**Mus musculus Trappc2b (Trafficking protein particle complex 2B)**

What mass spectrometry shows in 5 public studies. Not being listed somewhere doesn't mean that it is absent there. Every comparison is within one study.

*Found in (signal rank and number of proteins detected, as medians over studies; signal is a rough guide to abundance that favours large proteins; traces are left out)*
- spinal cord stem cell cultures  #1700 of 7700 (1 study)
- intestinal epithelial cells  #3800 of 7300 (1 study)
- pancreas  #4600 of 7900 (1 study)

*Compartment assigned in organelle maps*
- cytoplasm  liver

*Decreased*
- ethanol vs untreated, in Bbs4 knockout cells, in mouse kidney medullary (KM) cells: quantified only in Bbs4 KO untreated (n=3)